## ZNF384 (Zinc finger protein 384), Chlorocebus sabaeus

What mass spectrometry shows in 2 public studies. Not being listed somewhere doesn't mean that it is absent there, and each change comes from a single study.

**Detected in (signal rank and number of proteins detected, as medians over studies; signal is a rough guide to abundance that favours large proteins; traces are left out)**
- Vero E6 cells (Chlorocebus sabaeus with Severe acute respiratory syndrome coronavirus 2) — no. 4200 of 6100 (1 study)
- Vero E6 cells — no. 4200 of 6100 (1 study)
- COS-7 cells — no. 5500 of 7900 (1 study)